**SRSF7 – Serine/arginine-rich splicing factor 7, Bos taurus [Q3T106]**

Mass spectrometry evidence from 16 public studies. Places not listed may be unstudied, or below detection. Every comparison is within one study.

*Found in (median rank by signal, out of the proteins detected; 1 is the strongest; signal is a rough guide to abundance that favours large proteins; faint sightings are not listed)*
- myoblasts  #300 of 4800 (1 study)
- cumulus cells  #210 of 2100 (1 study)
- endometrial epithelial cells  #380 of 1700 (1 study)
- anterior pituitary  #630 of 3800 (1 study)
- milk somatic cells  #460 of 1500 (1 study)
- granulosa cells  #760 of 4100 (1 study)
- MDBK cells (Bos taurus with Caprine alphaherpesvirus 1)  #680 of 3100 (1 study)
- MDBK cells  #710 of 3100 (1 study)
- blastocyst  #780 of 2200 (2 studies, 390 to 1200)
- submandibular gland  #1100 of 3100 (1 study)
- rumen epithelium  #1300 of 3000 (1 study)
- testis  #1700 of 4400 (1 study)
- corpus luteum  #1100 of 1700 (1 study)
- 4-6 cell embryo  #1100 of 1600 (1 study)
- arcuate nucleus  #2300 of 4300 (1 study)
- kidney  #2900 of 5200 (1 study)

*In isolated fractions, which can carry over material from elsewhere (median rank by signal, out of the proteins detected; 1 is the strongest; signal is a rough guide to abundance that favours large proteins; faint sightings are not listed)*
- endometrium, decellularized extracellular matrix  #210 of 1900 (1 study)
- ovarian medulla, decellularized extracellular matrix  #260 of 2200 (1 study)
- oviduct, decellularized extracellular matrix  #490 of 2500 (1 study)
- ovarian cortex, decellularized extracellular matrix  #490 of 1900 (1 study)

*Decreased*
- conventional differentiation medium vs undifferentiated myoblasts in myoblast medium [primary bovine myoblast lines derived from skeletal muscle and expanded in culture]: 1.5-fold (n=2)

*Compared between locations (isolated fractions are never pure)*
- ovarian cortex vs ovarian medulla [Bos taurus decellularized extracellular matrix]: 1.9-fold lower (n=10)